## Os03g0101600 (Os03g0101600 protein) in Oryza sativa

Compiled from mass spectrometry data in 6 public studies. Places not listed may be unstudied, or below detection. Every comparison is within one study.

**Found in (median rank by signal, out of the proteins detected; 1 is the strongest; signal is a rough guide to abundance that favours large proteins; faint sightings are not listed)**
- seed | #930 of 6000 (1 study)
- leaf | #1600 of 7700 (4 studies, 800 to 1800)
- seedling | #1200 of 4200 (1 study)
- shoot | #1300 of 4300 (1 study)
- shoot (Oryza sativa with Rhizoctonia solani) | #1300 of 4300 (1 study)